LOC_Os11g47760 – Heat shock cognate 70 kDa protein, putative, expressed in Oryza sativa

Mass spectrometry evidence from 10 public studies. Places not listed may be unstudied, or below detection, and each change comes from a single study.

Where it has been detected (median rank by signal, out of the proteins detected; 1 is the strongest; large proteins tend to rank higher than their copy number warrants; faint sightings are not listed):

shoot | #6 of 4300 (1 study)
shoot (Oryza sativa with Rhizoctonia solani) | #9 of 4300 (1 study)
seedling | #20 of 4200 (1 study)
cultured cells | #14 of 1900 (1 study)
leaf (Oryza sativa with Magnaporthe oryzae) | #19 of 2300 (1 study)
anther | #27 of 1700 (1 study)
leaf | #100 of 2900 (5 studies, 37 to 3100)
leaf (Oryza sativa with Schizotetranychus oryzae) | #260 of 510 (1 study)

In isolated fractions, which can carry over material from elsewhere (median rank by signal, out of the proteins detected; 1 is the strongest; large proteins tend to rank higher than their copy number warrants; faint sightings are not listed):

leaf sheath, plasma membrane | #8 of 1900 (1 study)
etiolated seedling, plasma membrane | #7 of 1500 (1 study)
leaf, plasma membrane | #10 of 2000 (1 study)
shoot, extracellular vesicles | #45 of 3900 (1 study)
shoot, extracellular vesicles (Oryza sativa with Rhizoctonia solani) | #52 of 3300 (1 study)